Title: sdrE (Serine-aspartate repeat-containing protein E) in Staphylococcus aureus [Q2FJ77]

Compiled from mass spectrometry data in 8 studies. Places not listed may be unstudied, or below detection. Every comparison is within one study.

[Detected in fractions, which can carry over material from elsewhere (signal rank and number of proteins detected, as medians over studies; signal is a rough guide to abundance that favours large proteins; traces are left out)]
• cultured cells, cell surface: rank 110 of 560 (1 study)
• cultured cells, culture medium: rank 110 of 500 (3 studies, 40 to 120)

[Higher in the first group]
• nanopillar surface NW-850-5 vs smooth titanium control surface [Staphylococcus aureus Newman cells recovered from titanium discs after 24 h]: 1.6x (n=3)
• 6 µM L15 (5 h) vs DMSO [Staphylococcus aureus USA300 Lac (JE2) cells]: 3.3x (n=4)
• cefazolin (16 µg/mL) vs untreated [Staphylococcus aureus USA300 JE2 cultures in BHI broth]: 4.5x (n=3)
• growth in milk vs growth on bovine serum [Staphylococcus aureus JE2 (MRSA) cultures grown on agar]: 6.6x (n=5)

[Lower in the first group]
• 6 h vs 3 h of growth [cells of Staphylococcus aureus USA300 LAC grown in TSB]: 1.5x (n=4)
• 16 h vs 3 h of growth [cells of Staphylococcus aureus USA300 LAC grown in TSB]: 1.6x (n=4)
• 16 h vs 3 h of growth [secreted proteins from Staphylococcus aureus USA300 LAC cultures grown in TSB]: 3.2x (n=4)
• growth on bovine serum vs growth on BHI [Staphylococcus aureus JE2 (MRSA) cultures grown on agar]: 52x (n=5)
• growth in milk vs growth on BHI [Staphylococcus aureus JE2 (MRSA) cultures grown on agar]: 7.1x (n=5)